**SEPTIN10 Septin-10 in Bos taurus**

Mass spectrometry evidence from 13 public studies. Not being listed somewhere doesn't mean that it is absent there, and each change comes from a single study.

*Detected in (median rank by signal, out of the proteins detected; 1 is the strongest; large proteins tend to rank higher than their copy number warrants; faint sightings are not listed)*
sperm	no. 430 of 1700 (3 studies, 420 to 580)
rumen epithelium	no. 1400 of 3000 (1 study)
testis	no. 1700 of 4400 (1 study)
anterior pituitary	no. 1600 of 3800 (1 study)
granulosa cells	no. 1800 of 4100 (1 study)
arcuate nucleus	no. 1900 of 4300 (1 study)
submandibular gland	no. 1900 of 3100 (1 study)
kidney	no. 2600 of 5200 (1 study)
MDBK cells	no. 2100 of 3100 (1 study)
MDBK cells (Bos taurus with Caprine alphaherpesvirus 1)	no. 2100 of 3100 (1 study)
myoblasts	no. 2600 of 4800 (1 study)

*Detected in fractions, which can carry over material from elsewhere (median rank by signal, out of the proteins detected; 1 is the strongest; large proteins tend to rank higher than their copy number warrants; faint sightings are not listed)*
ovarian cortex, decellularized extracellular matrix	no. 240 of 1900 (1 study)
oviduct, decellularized extracellular matrix	no. 440 of 2500 (1 study)
ovarian medulla, decellularized extracellular matrix	no. 420 of 2200 (1 study)
endometrium, decellularized extracellular matrix	no. 520 of 1900 (1 study)

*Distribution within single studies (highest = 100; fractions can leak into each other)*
ovarian cortex decellularized extracellular matrix 100, oviduct decellularized extracellular matrix 43, ovarian medulla decellularized extracellular matrix 38, endometrium decellularized extracellular matrix 31

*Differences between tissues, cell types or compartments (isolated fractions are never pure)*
ovarian cortex vs ovarian medulla — Bos taurus decellularized extracellular matrix — 2.3× higher (n=10)